Sus scrofa NP_001123432.1, reticulon-2

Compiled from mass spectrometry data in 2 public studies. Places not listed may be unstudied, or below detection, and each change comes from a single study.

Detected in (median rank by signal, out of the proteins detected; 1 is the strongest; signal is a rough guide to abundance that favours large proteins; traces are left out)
triceps brachii muscle — no. 250 of 950 (1 study)
biceps femoris muscle — no. 330 of 910 (1 study)
skeletal muscle — no. 590 of 1800 (2 studies, 530 to 640)
skeletal muscle (upper arm) — no. 560 of 1600 (1 study)
skeletal muscle (thigh) — no. 960 of 1700 (1 study)

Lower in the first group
skeletal muscle of domestic pigs | DMD exon 52 deletion vs wild type, younger than 1 week | 1.7-fold (n=4)